== Polar metabolites in mouse liver compared with kidney (HILIC LC-MS) ==

Liver and kidney chunks from C57BL/6 mice were extracted cold in a methanol-based buffer containing ascorbate and Ellman's reagent (DTNB). DTNB caps free thiols to limit their oxidation during sample handling. The extracts were analyzed by HILIC Orbitrap LC-MS. The comparison shows how the polar metabolite content of the two organs differs.

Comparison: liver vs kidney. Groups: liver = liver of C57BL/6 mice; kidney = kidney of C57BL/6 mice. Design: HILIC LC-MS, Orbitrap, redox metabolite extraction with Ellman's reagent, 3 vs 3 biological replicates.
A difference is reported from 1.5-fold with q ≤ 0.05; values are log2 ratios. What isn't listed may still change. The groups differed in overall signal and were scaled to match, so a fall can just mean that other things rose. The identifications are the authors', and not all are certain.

Of 110 compounds tested, 30 were higher and 28 lower in “liver” than in “kidney”.

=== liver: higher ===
metabolite,log2 ratio,q
Glucose,+5.0,3e-07
Lactic acid,+4.9,3e-06
Xanthosine,+3.4,0.0002
2-Aminobutyric acid,+3.0,9e-06
Dimethylglycine,+2.9,1e-05
S-Adenosylhomocysteine,+2.7,0.0004
Glycerol 3-phosphate,+2.6,0.003
6-Phosphogluconic acid,+2.2,0.0004
Alanine,+2.1,3e-05
Glutathione disulfide,+2.0,0.01
Glutamine,+2.0,3e-05
Histidine,+1.9,2e-05
Ornithine,+1.7,0.003
Uric acid,+1.7,0.0002
Fructose 6-phosphate or Glucose 1-phosphate,+1.6,5e-05
Glucose 6-phosphate,+1.6,8e-05
UMP,+1.4,0.0006
Sedoheptulose 7-phosphate,+1.2,0.003
UDP-N-acetylglucosamine,+1.0,0.01
NADH,+1.0,0.03
Ribose 1-phosphate or Pentose phosphate or Trimethyllysine,+1.0,0.002
Proline,+1.0,0.0008
Lysine,+1.0,0.002
CAR 3:0,+1.0,0.0005
CAR 5:0,+0.7,0.003
2-Oxobutyric acid,+0.7,0.05

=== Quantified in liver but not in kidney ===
metabolite,replicates detected
Cystathionine,3/3
beta-Alanine,3/3
Porphobilinogen,3/3
UTP,3/3

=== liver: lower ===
compound,log2 ratio,q
Uracil,-5.6,3e-07
Mannose,-4.9,3e-07
Arginine,-4.6,0.0002
Pantothenic acid,-4.0,0.0002
Thymidine,-3.8,0.0008
Glycerophosphocholine,-3.8,2e-05
Phosphoethanolamine,-3.1,2e-06
Aspartic acid,-2.6,1e-05
Hypoxanthine,-2.3,7e-05
Cytidine,-2.3,0.0007
Glutamic acid,-2.2,9e-06
Cytosine,-2.1,0.0002
Choline,-2.0,1e-05
Creatine,-1.9,4e-05
Hydroxyproline or N-Acetylalanine,-1.7,0.0002
Creatinine,-1.5,0.0008
Carnitine,-1.4,0.0001
Adenine,-1.4,0.0005
IMP,-1.4,0.0008
Adenosine,-1.4,0.0004
Phosphocholine,-1.3,0.0008
Pseudouridine,-1.3,0.001
Methionine,-1.3,0.0003
cis-Aconitic acid,-1.2,0.002
Inosine,-1.0,0.02
GABA,-0.8,0.04

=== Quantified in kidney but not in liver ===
compound,replicates detected
Cystine,3/3
Guanine,3/3

Glucose is far higher in liver, consistent with hepatic glycogen breakdown and gluconeogenesis. Arginine is much lower in liver, where arginase in the urea cycle breaks it down, while ornithine is higher. Glycerophosphocholine, a renal osmolyte, is higher in kidney; thiol readings are affected by DTNB derivatization.